## Copper transporter MctB (mctB) in Mycobacterium tuberculosis

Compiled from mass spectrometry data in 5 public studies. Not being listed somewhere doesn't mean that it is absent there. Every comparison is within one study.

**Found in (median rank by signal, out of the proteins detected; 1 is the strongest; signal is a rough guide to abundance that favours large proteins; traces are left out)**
- cultured cells | #1100 of 2100 (5 studies, 960 to 1400)

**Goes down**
- Mycobacterium tuberculosis H37Rv cultured in Middlebrook 7H9 broth | DETA/NO (20 h) vs untreated | 1.8x (n=3)
- cell lysate of Mycobacterium tuberculosis clinical isolate S169 cultures | acid stress pH 4.5 vs pH 6.5 | 7.6x (n=3)